# CASP4, Caspase-4, Homo sapiens (entries 1 to 191 of 383)

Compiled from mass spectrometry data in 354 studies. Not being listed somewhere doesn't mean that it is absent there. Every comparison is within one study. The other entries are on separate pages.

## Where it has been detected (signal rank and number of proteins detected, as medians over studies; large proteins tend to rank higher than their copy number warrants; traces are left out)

- LM2 cells | no. 1200 of 7400 (1 study)
- KG-1a cells | no. 1100 of 6000 (1 study)
- SK-MEL-28 cells | no. 1600 of 11000 (1 study)
- foreskin fibroblasts | no. 1400 of 7200 (1 study)
- umbilical vein endothelial cells | no. 1300 of 5400 (3 studies, 890 to 3700)
- cervical squamous cell carcinoma cells | no. 1400 of 6300 (1 study)
- urothelial cells (Homo sapiens with BK polyomavirus) | no. 1700 of 7500 (1 study)
- urothelial cells | no. 1800 of 7500 (1 study)
- placenta barrier model | no. 1700 of 7000 (1 study)
- SiHa cells (Homo sapiens with Human papillomavirus type 16) | no. 1300 of 3900 (1 study)
- skin organoid epidermis | no. 1800 of 7100 (1 study)
- metastatic tumor | no. 980 of 2100 (1 study)
- OVCAR-8 cells | no. 1700 of 6000 (1 study)
- organotypic epidermis | no. 1800 of 6700 (1 study)
- KBM-7 cells | no. 1900 of 7500 (1 study)
- LP-1 cells | no. 2000 of 8100 (1 study)
- bronchial epithelial cells (Homo sapiens with Severe acute respiratory syndrome coronavirus 2) | no. 1700 of 5400 (1 study)
- cholangiocytes | no. 2000 of 7500 (1 study)
- bronchial epithelial cells (Homo sapiens with Severe acute respiratory syndrome-related coronavirus) | no. 1700 of 5400 (1 study)
- THP-1 cells (Homo sapiens with Mycobacterium marinum) | no. 1300 of 3100 (1 study)
- cultured breast cell line | no. 2000 of 6900 (1 study)
- MM6 cells | no. 1900 of 5900 (1 study)
- U1 cells (Homo sapiens with Human immunodeficiency virus 1) | no. 2000 of 6400 (1 study)
- LS180 cells | no. 2600 of 11000 (1 study)
- tumor interstitial fluid | no. 1200 of 2200 (1 study)
- cancer-associated fibroblasts | no. 2100 of 6700 (2 studies, 1900 to 2300)
- macrophages | no. 1600 of 3900 (1 study)
- RCC4 cells | no. 2000 of 6300 (1 study)
- MRC-5 cells (Homo sapiens with Simian adenovirus Y25 with Severe acute respiratory syndrome coronavirus 2) | no. 2000 of 5900 (1 study)
- head and neck squamous cell carcinoma tumor | no. 2400 of 9200 (1 study)
- blood neutrophils | no. 1600 of 4000 (7 studies, 1200 to 2100)
- lymphoma cell lines | no. 2400 of 9100 (1 study)
- bronchial epithelial cells | no. 1900 of 5500 (1 study)
- pleura | no. 1900 of 5500 (1 study)
- OECM-1 cells | no. 2100 of 6700 (1 study)
- neutrophils | no. 1400 of 3100 (4 studies, 1300 to 1700)
- RKO cells | no. 2000 of 5900 (7 studies, 1400 to 2600)
- MRC-5 cells | no. 2000 of 5900 (1 study)
- NCI-H1568 cells | no. 2300 of 7200 (1 study)
- Mono-Mac-6 cells | no. 2200 of 6000 (1 study)
- lung | no. 2700 of 8800 (3 studies, 2500 to 3800)
- SET-2 cells | no. 2200 of 5900 (1 study)
- PL-21 cells | no. 2200 of 5700 (1 study)
- NCI-H292 cells | no. 2300 of 6000 (1 study)
- epidermis of skin equivalent | no. 1800 of 3700 (1 study)
- brain microvascular endothelial cells | no. 2400 of 6500 (2 studies, 2300 to 2500)
- LS1034 cells | no. 2700 of 7900 (1 study)
- 1321N1 cells | no. 3100 of 11000 (1 study)
- A1847 cells | no. 2000 of 4400 (1 study)
- mobilized peripheral blood CD34+ cells | no. 2800 of 8300 (1 study)
- leukemic stem/progenitor cells | no. 2700 of 7800 (1 study)
- Panc 10.05 cells | no. 2300 of 5500 (1 study)
- trophectoderm stem cells | no. 1700 of 3000 (1 study)
- PSN1 cells | no. 2900 of 8900 (1 study)
- OKF6/TERT1 cells | no. 2000 of 4100 (1 study)
- monocyte-derived macrophages | no. 2200 of 5000 (4 studies, 1700 to 2900)
- ME-1 cells | no. 2300 of 5800 (1 study)
- CD8+ CAR-T cells | no. 2500 of 6400 (1 study)
- limbal epithelial stem cells | no. 2000 of 4100 (1 study)
- MCF10A cells | no. 2700 of 7400 (3 studies, 2200 to 5400)
- monocytes | no. 1700 of 3100 (2 studies, 1400 to 2100)
- MM.1S cells | no. 2600 of 6800 (5 studies, 2000 to 3900)
- ML-2 cells | no. 2400 of 5800 (1 study)
- cardiac endothelial cells | no. 2900 of 8400 (1 study)
- endothelial colony forming cells | no. 2900 of 8300 (1 study)
- LX-2 cells | no. 2700 of 7300 (2 studies, 1900 to 3600)
- Capan-2 cells | no. 2200 of 4900 (1 study)
- H226 cells | no. 1800 of 3100 (1 study)
- nasal epithelium ALI culture (Homo sapiens with Severe acute respiratory syndrome coronavirus 2) | no. 2100 of 4300 (1 study)
- EGI-1 cells | no. 2500 of 5800 (1 study)
- MIA PaCa-2 cells | no. 2300 of 5200 (5 studies, 2100 to 3800)
- dermal lymphatic endothelial cells | no. 2200 of 4600 (1 study)
- EA.hy926 cells | no. 2900 of 7900 (2 studies, 2000 to 3700)
- mesangial cells | no. 2700 of 6800 (1 study)
- peripheral blood mononuclear cells | no. 2600 of 6300 (3 studies, 1900 to 2600)
- pancreatic tumor | no. 3000 of 8200 (2 studies, 2800 to 3200)
- skin | no. 2300 of 5000 (2 studies, 1900 to 2800)
- kidney endothelial cells | no. 3000 of 8500 (1 study)
- intermediate monocytes | no. 2100 of 4100 (1 study)
- nasal epithelium ALI culture | no. 2200 of 4300 (1 study)
- colon | no. 2300 of 4800 (1 study)
- iPSC-derived macrophages | no. 2800 of 7200 (2 studies, 1700 to 4000)
- UT-7 cells | no. 2600 of 5900 (1 study)
- SNU-C5 cells (Homo sapiens with Escherichia coli) | no. 3200 of 9100 (1 study)
- EOL-1 cells | no. 2600 of 5900 (1 study)
- SNU-C5 cells | no. 3000 of 8000 (1 study)
- mesenchymal stem cells | no. 2800 of 6900 (2 studies, 2300 to 3300)
- CD4+ CAR-T cells | no. 2400 of 5100 (1 study)
- RS4;11 cells | no. 2600 of 5800 (1 study)
- keratinocytes | no. 2200 of 4100 (4 studies, 1900 to 2400)
- colorectal tumor | no. 3400 of 10000 (1 study)
- tear fluid | no. 1900 of 3200 (2 studies, 1800 to 2000)
- Ramos cells | no. 2800 of 6800 (1 study)
- circulating osteoprogenitor cells | no. 1800 of 2900 (1 study)
- A431 cells | no. 3100 of 7900 (1 study)
- esophagus | no. 2700 of 6000 (1 study)
- pericytes (Homo sapiens with Severe acute respiratory syndrome coronavirus 2) | no. 2800 of 6500 (1 study)
- platelets | no. 2100 of 3800 (2 studies, 1700 to 2600)
- liver endothelial cells | no. 3200 of 8400 (1 study)
- lung endothelial cells | no. 3200 of 8500 (1 study)
- U-937 cells | no. 2800 of 6400 (3 studies, 1400 to 2900)
- HFFF-TERT fibroblasts (Homo sapiens with human cytomegalovirus) | no. 2700 of 5800 (1 study)
- luminal progenitor cells | no. 2700 of 5800 (1 study)
- THP-1 cells | no. 2700 of 6100 (7 studies, 2000 to 4300)
- BxPC-3 cells | no. 2100 of 3400 (2 studies)
- HCCLM3 cells | no. 2700 of 5800 (1 study)
- coronary artery smooth muscle cells | no. 2300 of 4000 (1 study)
- coronary artery endothelial cells | no. 2500 of 4800 (2 studies, 2100 to 2900)
- LPS141 cells | no. 2900 of 6600 (1 study)
- bone marrow mesenchymal progenitor cells | no. 2100 of 3500 (1 study)
- endothelial cells | no. 2400 of 4300 (1 study)
- blood outgrowth endothelial cells | no. 3300 of 8300 (1 study)
- A673 cells | no. 2900 of 6300 (1 study)
- HGEK-16 gingival keratinocytes (Homo sapiens with Aggregatibacter aphrophilus) | no. 2100 of 3300 (1 study)
- OCI-AML3 cells | no. 2400 of 4300 (3 studies, 2300 to 2600)
- HT-29 cells | no. 3500 of 9100 (3 studies, 2500 to 5300)
- pericytes (Homo sapiens with Human immunodeficiency virus 1 with Severe acute respiratory syndrome coronavirus 2) | no. 2900 of 6500 (1 study)
- KGN cells | no. 2300 of 4100 (3 studies, 2300 to 3100)
- aortic valve | no. 2300 of 3800 (1 study)
- ovarian tumor | no. 3300 of 8100 (2 studies, 2700 to 3900)
- brain endothelial cells | no. 3400 of 8500 (1 study)
- OPM-2 cells | no. 3300 of 8100 (1 study)
- H441 cells | no. 3200 of 7700 (2 studies, 3100 to 3400)
- HGEK-16 gingival keratinocytes (Homo sapiens with Aggregatibacter actinomycetemcomitans) | no. 2100 of 3300 (1 study)
- SNU-423 cells | no. 3000 of 6600 (1 study)
- HEL92.1.7 cells | no. 2800 of 5800 (1 study)
- BJ-5ta cells | no. 3000 of 6400 (1 study)
- bone marrow mesenchymal stem cells | no. 2800 of 5500 (2 studies, 2100 to 3400)
- memory T cells | no. 2800 of 5500 (1 study)
- aortic endothelial cells | no. 2900 of 6100 (2 studies, 2200 to 3700)
- cultured adipocytes | no. 2900 of 6000 (1 study)
- bronchoalveolar lavage fluid | no. 2500 of 4600 (1 study)
- CD4+CCR6+ T cells | no. 2700 of 5000 (1 study)
- breast tumor | no. 3100 of 6700 (1 study)
- SW1990 cells | no. 3200 of 7000 (1 study)
- thoracic aorta | no. 3100 of 6800 (1 study)
- 1BR3-hTERT cells | no. 3300 of 7400 (1 study)
- OCI-AML5 cells | no. 2900 of 5900 (1 study)
- RPMI 8226 cells | no. 2700 of 4900 (1 study)
- OCI-AML2 cells | no. 3000 of 6100 (1 study)
- granulosa cells | no. 2900 of 5700 (1 study)
- fibroblasts | no. 3300 of 7300 (3 studies, 2800 to 3500)
- fibroblasts (Homo sapiens with Murine respirovirus) | no. 3300 of 7300 (1 study)
- N/TERT keratinocytes | no. 2600 of 4700 (1 study)
- KG-1 cells | no. 3000 of 6000 (1 study)
- synovial membrane | no. 3200 of 7000 (1 study)
- microglia | no. 3300 of 7200 (1 study)
- giant cell tumor of bone cells | no. 3300 of 7000 (1 study)
- HT-1080 cells | no. 3600 of 8500 (2 studies, 2700 to 4500)
- synovial fibroblasts | no. 3000 of 6000 (1 study)
- T cells | no. 2500 of 4200 (2 studies, 2000 to 3000)
- Hs 578T cells | no. 3000 of 5600 (2 studies, 2400 to 3600)
- EBC-1 cells | no. 3300 of 7100 (1 study)
- NCI-H1975 cells | no. 3500 of 7900 (1 study)
- SCC61 cells | no. 2300 of 3300 (1 study)
- MDA-MB-231 cells | no. 3200 of 6300 (12 studies, middle half 2700 to 3500)
- JJN-3 cells | no. 3700 of 8400 (1 study)
- U2OS cells | no. 3400 of 7500 (6 studies, 2500 to 5200)
- mammary epithelial and breast cancer cell lines | no. 2600 of 4300 (1 study)
- dermal fibroblasts | no. 3000 of 5800 (5 studies, 1700 to 3900)
- HaCaT cells | no. 3400 of 7100 (4 studies, 2200 to 5700)
- melanoma | no. 3400 of 7400 (2 studies, 3300 to 3600)
- blood platelets | no. 2400 of 3700 (2 studies, 2000 to 2900)
- HPAC cells | no. 3200 of 6100 (1 study)
- HPNE cells | no. 2800 of 4900 (1 study)
- K029A cells | no. 3300 of 6600 (1 study)
- SCaBER cells | no. 3000 of 5400 (1 study)
- MEG-01 cells | no. 3500 of 7300 (2 studies, 3100 to 3800)
- renal proximal tubular epithelial cells (Homo sapiens with BK polyomavirus) | no. 3500 of 7500 (1 study)
- JeKo-1 cells | no. 3000 of 5500 (1 study)
- pericytes | no. 3300 of 6500 (1 study)
- lung tumor | no. 3400 of 6800 (2 studies, 3100 to 3700)
- intestinal epithelial cell monolayers | no. 3100 of 5500 (1 study)
- renal proximal tubular epithelial cells | no. 3600 of 7500 (1 study)
- OV81.2 cells | no. 3500 of 7200 (1 study)
- dental pulp stem cells | no. 2800 of 4400 (1 study)
- H4 cells | no. 3000 of 5100 (1 study)
- A-498 cells | no. 3600 of 7400 (1 study)
- THP-1 cells (Homo sapiens with Semliki Forest virus) | no. 2900 of 4900 (1 study)
- OE33 cells | no. 2500 of 3700 (1 study)
- PANC-1 cells | no. 3600 of 7200 (2 studies, 3500 to 3600)
- SIG-M5 cells | no. 3200 of 5800 (1 study)
- HPAF-II cells | no. 3000 of 4900 (1 study)
- PLB-985 cells | no. 3300 of 5900 (1 study)
- Hep3B2.1-7 cells | no. 3400 of 6600 (1 study)
- Kasumi-1 cells | no. 3300 of 5900 (1 study)
- valve interstitial cells | no. 3700 of 7600 (1 study)
- MD55A3 cells | no. 3700 of 7700 (1 study)
- HL-60 cells | no. 3200 of 5800 (2 studies, 3000 to 3500)
- DAOY cells | no. 3300 of 5900 (2 studies, 2600 to 4000)
- THP-1 macrophages | no. 3200 of 5500 (6 studies, 2200 to 4700)